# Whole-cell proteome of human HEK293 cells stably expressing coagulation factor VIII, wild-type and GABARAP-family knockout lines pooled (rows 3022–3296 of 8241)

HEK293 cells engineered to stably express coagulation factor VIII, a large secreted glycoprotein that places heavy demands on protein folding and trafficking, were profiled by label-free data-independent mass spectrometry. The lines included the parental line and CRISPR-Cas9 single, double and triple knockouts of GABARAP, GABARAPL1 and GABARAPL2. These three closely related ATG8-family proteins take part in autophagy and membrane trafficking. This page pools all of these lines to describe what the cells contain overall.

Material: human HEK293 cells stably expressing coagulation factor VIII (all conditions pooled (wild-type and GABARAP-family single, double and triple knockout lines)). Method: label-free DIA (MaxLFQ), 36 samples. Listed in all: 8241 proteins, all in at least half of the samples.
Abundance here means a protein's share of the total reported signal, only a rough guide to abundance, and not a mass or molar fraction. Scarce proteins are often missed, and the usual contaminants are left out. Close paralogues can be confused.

rank,gene,protein name,amount (ppm)
3022,BRD2,Bromodomain-containing protein 2,36
3023,SKIC3,Superkiller complex protein 3,36
3024,USP19,Ubiquitin carboxyl-terminal hydrolase 19,36
3025,AUP1,Lipid droplet-regulating VLDL assembly factor AUP1,36
3026,SOAT1,Sterol O-acyltransferase 1,36
3027,STAMBP,STAM-binding protein,36
3028,ZC3H4,Zinc finger CCCH domain-containing protein 4,36
3029,PAWR,PRKC apoptosis WT1 regulator protein,36
3030,NUCB1,Nucleobindin-1,36
3031,MFAP1,Microfibrillar-associated protein 1,36
3032,DNAJC2,DnaJ homolog subfamily C member 2,36
3033,AGPAT2,1-acyl-sn-glycerol-3-phosphate acyltransferase beta,36
3034,HECTD3,E3 ubiquitin-protein ligase HECTD3,36
3035,FAM241A,Uncharacterized protein FAM241A,36
3036,TIA1,Cytotoxic granule associated RNA binding protein TIA1,36
3037,NCAPD3,Condensin-2 complex subunit D3,36
3038,WDCP,WD repeat and coiled-coil-containing protein,36
3039,DDX56,Probable ATP-dependent RNA helicase DDX56,36
3040,TST,Thiosulfate sulfurtransferase,36
3041,TAF15,TATA-binding protein-associated factor 2N,35
3042,STAM,Signal transducing adapter molecule 1,35
3043,CAMK1,Calcium/calmodulin-dependent protein kinase type 1,35
3044,CFDP1,Craniofacial development protein 1,35
3045,YKT6,Synaptobrevin homolog YKT6,35
3046,MRPL28,Large ribosomal subunit protein bL28m,35
3047,MCM3AP,Germinal-center associated nuclear protein,35
3048,HAUS4,HAUS augmin-like complex subunit 4,35
3049,MED27,Mediator of RNA polymerase II transcription subunit 27,35
3050,TP53,Cellular tumor antigen p53,35
3051,NT5C3B,7-methylguanosine phosphate-specific 5'-nucleotidase,35
3052,PIGS,GPI-anchor transamidase component PIGS,35
3053,PBX2,Pre-B-cell leukemia transcription factor 2,35
3054,TLN2,Talin-2,35
3055,DYRK1A,Dual specificity tyrosine-phosphorylation-regulated kinase 1A,35
3056,SYNE2,Nesprin-2,35
3057,WASHC2C,WASH complex subunit 2C,35
3058,DIP2B,Disco-interacting protein 2 homolog B,35
3059,PHKG2,"Phosphorylase b kinase gamma catalytic chain, liver/testis isoform",35
3060,DUS3L,tRNA-dihydrouridine(47) synthase [NAD(P)(+)]-like,35
3061,LRRC57,Leucine-rich repeat-containing protein 57,35
3062,ZMYM4,Zinc finger MYM-type protein 4,35
3063,AKT1S1,Proline-rich AKT1 substrate 1,35
3064,AGTRAP,Type-1 angiotensin II receptor-associated protein,35
3065,SNAP23,Synaptosomal-associated protein 23,35
3066,TRAF2,TNF receptor-associated factor 2,35
3067,TONSL,Tonsoku-like protein,35
3068,TBP,TATA-box-binding protein,35
3069,TBL3,Transducin beta-like protein 3,35
3070,SLC27A4,Long-chain fatty acid transport protein 4,35
3071,BOD1L1,Biorientation of chromosomes in cell division protein 1-like 1,35
3072,DCPS,m7GpppX diphosphatase,35
3073,PEX11B,Peroxisomal membrane protein 11B,35
3074,WDR36,WD repeat-containing protein 36,35
3075,RAB24,Ras-related protein Rab-24,35
3076,BIRC6,Dual E2 ubiquitin-conjugating enzyme/E3 ubiquitin-protein ligase BIRC6,35
3077,ANLN,Anillin,35
3078,MLLT1,Protein ENL,35
3079,SAAL1,Protein SAAL1,35
3080,MTCH1,Mitochondrial carrier homolog 1,35
3081,PDS5B,Sister chromatid cohesion protein PDS5 homolog B,35
3082,TRIP4,Activating signal cointegrator 1,35
3083,ASMTL,Probable bifunctional dTTP/UTP pyrophosphatase/methyltransferase protein,35
3084,PPP3R1,Calcineurin subunit B type 1,35
3085,GAK,Cyclin-G-associated kinase,35
3086,ARAP1,"Arf-GAP with Rho-GAP domain, ANK repeat and PH domain-containing protein 1",35
3087,MMAB,Corrinoid adenosyltransferase MMAB,35
3088,NT5C,"5'(3')-deoxyribonucleotidase, cytosolic type",35
3089,FLOT2,Flotillin-2,35
3090,JAM3,Junctional adhesion molecule C,35
3091,ASCC3,Activating signal cointegrator 1 complex subunit 3,35
3092,AMOTL1,Angiomotin-like protein 1,35
3093,CD276,CD276 antigen,35
3094,HAX1,HCLS1-associated protein X-1,35
3095,TMEM87A,Transmembrane protein 87A,35
3096,GATD1,Glutamine amidotransferase-like class 1 domain-containing protein 1,35
3097,PPAN,Suppressor of SWI4 1 homolog,35
3098,LIPA,Lysosomal acid lipase/cholesteryl ester hydrolase,35
3099,H2BC26,Histone H2B type 3-B,35
3100,GTPBP4,GTP-binding protein 4,35
3101,SNX17,Sorting nexin-17,34
3102,NUDT3,Diphosphoinositol polyphosphate phosphohydrolase 1,34
3103,DENND6A,Protein DENND6A,34
3104,ABCB7,"Iron-sulfur clusters transporter ABCB7, mitochondrial",34
3105,GINS3,DNA replication complex GINS protein PSF3,34
3106,MRPL51,Large ribosomal subunit protein mL51,34
3107,ITGAV,Integrin alpha-V,34
3108,RRM2B,Ribonucleoside-diphosphate reductase subunit M2 B,34
3109,DNAJC17,DnaJ homolog subfamily C member 17,34
3110,FYN,Tyrosine-protein kinase Fyn,34
3111,JUN,Transcription factor Jun,34
3112,GMDS,"GDP-mannose 4,6 dehydratase",34
3113,EIF4G3,Eukaryotic translation initiation factor 4 gamma 3,34
3114,MAP1S,Microtubule-associated protein 1S,34
3115,RAB22A,Ras-related protein Rab-22A,34
3116,FIBP,Acidic fibroblast growth factor intracellular-binding protein,34
3117,CYB5A,Cytochrome b5,34
3118,RHOT1,Mitochondrial Rho GTPase 1,34
3119,RFT1,Man(5)GlcNAc(2)-PP-dolichol translocation protein RFT1,34
3120,GPR89A/GPR89B,Golgi pH regulator A,34
3121,AKAP9,A-kinase anchor protein 9,34
3122,CPEB4,Cytoplasmic polyadenylation element-binding protein 4,34
3123,NSUN6,tRNA (cytosine(72)-C(5))-methyltransferase NSUN6,34
3124,PAK1,Serine/threonine-protein kinase PAK 1,34
3125,GCC2,GRIP and coiled-coil domain-containing protein 2,34
3126,TIMMDC1,"Complex I assembly factor TIMMDC1, mitochondrial",34
3127,TMX2,Thioredoxin-related transmembrane protein 2,34
3128,VPS13A,Intermembrane lipid transfer protein VPS13A,34
3129,UTP3,Something about silencing protein 10,34
3130,CRYZL1,Quinone oxidoreductase-like protein 1,34
3131,HINT2,Adenosine 5'-monophosphoramidase HINT2,34
3132,CCDC50,Coiled-coil domain-containing protein 50,34
3133,CALD1,Caldesmon,34
3134,WAPL,Wings apart-like protein homolog,34
3135,NXN,Nucleoredoxin,34
3136,LUZP1,Leucine zipper protein 1,34
3137,GOPC,Golgi-associated PDZ and coiled-coil motif-containing protein,34
3138,IFIT5,Interferon-induced protein with tetratricopeptide repeats 5,34
3139,MTA1,Metastasis-associated protein MTA1,34
3140,PPP2R5C,Serine/threonine-protein phosphatase 2A 56 kDa regulatory subunit gamma isoform,34
3141,AASS,"Alpha-aminoadipic semialdehyde synthase, mitochondrial",34
3142,TOR1AIP2,Torsin-1A-interacting protein 2,34
3143,TEX264,Testis-expressed protein 264,34
3144,TRAPPC2L,Trafficking protein particle complex subunit 2-like protein,34
3145,POLR3K,DNA-directed RNA polymerase III subunit RPC10,34
3146,NIPSNAP3A,Protein NipSnap homolog 3A,34
3147,QRICH1,Transcriptional regulator QRICH1,34
3148,ABI2,Abl interactor 2,34
3149,TTC9C,Tetratricopeptide repeat protein 9C,34
3150,NES,Nestin,34
3151,TMEM165,Putative divalent cation/proton antiporter TMEM165,34
3152,TP53BP1,TP53-binding protein 1,34
3153,YEATS4,YEATS domain-containing protein 4,33
3154,ADD2,Beta-adducin,33
3155,MTFP1,Mitochondrial fission process protein 1,33
3156,GGA2,ADP-ribosylation factor-binding protein GGA2,33
3157,NFATC2IP,NFATC2-interacting protein,33
3158,STK11,Serine/threonine-protein kinase STK11,33
3159,VASP,Vasodilator-stimulated phosphoprotein,33
3160,RBM15B,Putative RNA-binding protein 15B,33
3161,SNF8,Vacuolar-sorting protein SNF8,33
3162,TM9SF2,Transmembrane 9 superfamily member 2,33
3163,UBR2,E3 ubiquitin-protein ligase UBR2,33
3164,C2orf49,Ashwin,33
3165,SOS1,Son of sevenless homolog 1,33
3166,NOP14,Nucleolar protein 14,33
3167,UTP18,U3 small nucleolar RNA-associated protein 18 homolog,33
3168,CEP44,Centrosomal protein of 44 kDa,33
3169,FHL2,Four and a half LIM domains protein 2,33
3170,CHMP2B,Charged multivesicular body protein 2b,33
3171,CDC45,Cell division control protein 45 homolog,33
3172,PSIP1,PC4 and SFRS1-interacting protein,33
3173,CLN6,Ceroid-lipofuscinosis neuronal protein 6,33
3174,PWP2,Periodic tryptophan protein 2 homolog,33
3175,PALM,Paralemmin-1,33
3176,ALG1,Chitobiosyldiphosphodolichol beta-mannosyltransferase,33
3177,KIF16B,Kinesin-like protein KIF16B,33
3178,STXBP3,Syntaxin-binding protein 3,33
3179,FNBP4,Formin-binding protein 4,33
3180,MSH3,DNA mismatch repair protein Msh3,33
3181,SNRNP27,U4/U6.U5 small nuclear ribonucleoprotein 27 kDa protein,33
3182,ERCC5,DNA excision repair protein ERCC-5,33
3183,ZWINT,Outer kinetochore KNL1 complex subunit ZWINT,33
3184,TELO2,Telomere length regulation protein TEL2 homolog,33
3185,PITRM1,"Presequence protease, mitochondrial",33
3186,CMTR1,Cap-specific mRNA (nucleoside-2'-O-)-methyltransferase 1,33
3187,ATAD3B,ATPase family AAA domain-containing protein 3B,33
3188,FLYWCH2,FLYWCH family member 2,33
3189,ANAPC1,Anaphase-promoting complex subunit 1,33
3190,RABGGTA,Geranylgeranyl transferase type-2 subunit alpha,33
3191,SQSTM1,Sequestosome-1,33
3192,ALG8,"Dolichyl pyrophosphate Glc1Man9GlcNAc2 alpha-1,3-glucosyltransferase",33
3193,DDX31,ATP-dependent DNA helicase DDX31,33
3194,MINDY3,Ubiquitin carboxyl-terminal hydrolase MINDY-3,33
3195,NEMP1,Nuclear envelope integral membrane protein 1,33
3196,MBNL1,Muscleblind-like protein 1,33
3197,GEMIN7,Gem-associated protein 7,33
3198,CD81,CD81 antigen,33
3199,TRMT11,tRNA (guanine(10)-N(2))-methyltransferase TRMT11,33
3200,OSBPL3,Oxysterol-binding protein-related protein 3,33
3201,MOCS3,Adenylyltransferase and sulfurtransferase MOCS3,33
3202,BOP1,Ribosome biogenesis protein BOP1,33
3203,IPO11,Importin-11,33
3204,WTAP,Pre-mRNA-splicing regulator WTAP,33
3205,CBR4,3-oxoacyl-[acyl-carrier-protein] reductase,33
3206,TAB1,TGF-beta-activated kinase 1 and MAP3K7-binding protein 1,33
3207,EMC6,ER membrane protein complex subunit 6,33
3208,NFKB1,Nuclear factor NF-kappa-B p105 subunit,33
3209,RAB3GAP1,Rab3 GTPase-activating protein catalytic subunit,33
3210,CLASP1,CLIP-associating protein 1,33
3211,ECSIT,"Evolutionarily conserved signaling intermediate in Toll pathway, mitochondrial",33
3212,DGLUCY,"D-glutamate cyclase, mitochondrial",33
3213,B4GAT1,"Beta-1,4-glucuronyltransferase 1",33
3214,TIMM8B,Mitochondrial import inner membrane translocase subunit Tim8 B,33
3215,HS2ST1,Heparan sulfate 2-O-sulfotransferase 1,33
3216,AUH,"Methylglutaconyl-CoA hydratase, mitochondrial",33
3217,YTHDF3,YTH domain-containing family protein 3,33
3218,SEPTIN6,Septin-6,32
3219,MVB12A,Multivesicular body subunit 12A,32
3220,CDC42BPA,Serine/threonine-protein kinase MRCK alpha,32
3221,BORCS5,BLOC-1-related complex subunit 5,32
3222,PCM1,Pericentriolar material 1 protein,32
3223,CDC42EP1,Cdc42 effector protein 1,32
3224,RIMOC1,RAB7A-interacting MON1-CCZ1 complex subunit 1,32
3225,ARL2BP,ADP-ribosylation factor-like protein 2-binding protein,32
3226,TRIM47,E3 ubiquitin-protein ligase TRIM47,32
3227,RBM7,RNA-binding protein 7,32
3228,TPMT,Thiopurine S-methyltransferase,32
3229,TMEM41A,Transmembrane protein 41A,32
3230,FXN,"Frataxin, mitochondrial",32
3231,REEP4,Receptor expression-enhancing protein 4,32
3232,CHM,Rab proteins geranylgeranyltransferase component A 1,32
3233,ECI2,Enoyl-CoA delta isomerase 2,32
3234,ZNF813,Zinc finger protein 813,32
3235,PHF2,Lysine-specific demethylase PHF2,32
3236,GNL1,Guanine nucleotide-binding protein-like 1,32
3237,B2M,Beta-2-microglobulin,32
3238,SNTB2,Beta-2-syntrophin,32
3239,YIF1A,Protein YIF1A,32
3240,BICD2,Protein bicaudal D homolog 2,32
3241,TSEN34,tRNA-splicing endonuclease subunit Sen34,32
3242,PAAF1,Proteasomal ATPase-associated factor 1,32
3243,SERPINB1,Leukocyte elastase inhibitor,32
3244,TMED7,Transmembrane emp24 domain-containing protein 7,32
3245,POLG,DNA polymerase subunit gamma-1,32
3246,CRLF3,Cytokine receptor-like factor 3,32
3247,ARIH1,E3 ubiquitin-protein ligase ARIH1,32
3248,UBR7,Putative E3 ubiquitin-protein ligase UBR7,32
3249,MZT2A,Mitotic-spindle organizing protein 2A,32
3250,LAMTOR4,Ragulator complex protein LAMTOR4,32
3251,INTS3,Integrator complex subunit 3,32
3252,CAMKK1,Calcium/calmodulin-dependent protein kinase kinase 1,32
3253,ERG28,Ergosterol biosynthetic protein 28 homolog,32
3254,BPTF,Nucleosome-remodeling factor subunit BPTF,32
3255,RHOT2,Mitochondrial Rho GTPase 2,32
3256,ATP6AP2,Renin receptor,32
3257,GPAT4,Glycerol-3-phosphate acyltransferase 4,32
3258,ZZEF1,Zinc finger ZZ-type and EF-hand domain-containing protein 1,32
3259,GRIPAP1,GRIP1-associated protein 1,32
3260,TAF9B,Transcription initiation factor TFIID subunit 9B,32
3261,RIOK1,Serine/threonine-protein kinase RIO1,32
3262,LSG1,Large subunit GTPase 1 homolog,32
3263,DCP1A,mRNA-decapping enzyme 1A,32
3264,RBMS1,"RNA-binding motif, single-stranded-interacting protein 1",32
3265,TRIM33,E3 ubiquitin-protein ligase TRIM33,32
3266,HSD17B11,Estradiol 17-beta-dehydrogenase 11,32
3267,RAB5B,Ras-related protein Rab-5B,32
3268,BRAT1,Integrator complex assembly factor BRAT1,32
3269,MED1,Mediator of RNA polymerase II transcription subunit 1,32
3270,TPX2,Targeting protein for Xklp2,32
3271,NUDT2,Bis(5'-nucleosyl)-tetraphosphatase [asymmetrical],31
3272,RABEPK,Rab9 effector protein with kelch motifs,31
3273,COG7,Conserved oligomeric Golgi complex subunit 7,31
3274,PLK1,Serine/threonine-protein kinase PLK1,31
3275,ERBIN,Erbin,31
3276,CC2D1A,Coiled-coil and C2 domain-containing protein 1A,31
3277,DPH2,2-(3-amino-3-carboxypropyl)histidine synthase subunit 2,31
3278,MICOS10,MICOS complex subunit MIC10,31
3279,FANCD2,Fanconi anemia group D2 protein,31
3280,RMI2,RecQ-mediated genome instability protein 2,31
3281,RPE,Ribulose-phosphate 3-epimerase,31
3282,PALLD,Palladin,31
3283,USP22,Ubiquitin carboxyl-terminal hydrolase 22,31
3284,RSRC2,Arginine/serine-rich coiled-coil protein 2,31
3285,NCAM1,Neural cell adhesion molecule 1,31
3286,SPATS2L,SPATS2-like protein,31
3287,XPA,DNA repair protein complementing XP-A cells,31
3288,UTP4,U3 small nucleolar RNA-associated protein 4 homolog,31
3289,TSEN15,tRNA-splicing endonuclease subunit Sen15,31
3290,RRAGA,Ras-related GTP-binding protein A,31
3291,RBM6,RNA-binding protein 6,31
3292,RUFY1,RUN and FYVE domain-containing protein 1,31
3293,DHCR24,Delta(24)-sterol reductase,31
3294,CEP55,Centrosomal protein of 55 kDa,31
3295,FMC1,Protein FMC1 homolog,31
3296,TBCD,Tubulin-specific chaperone D,31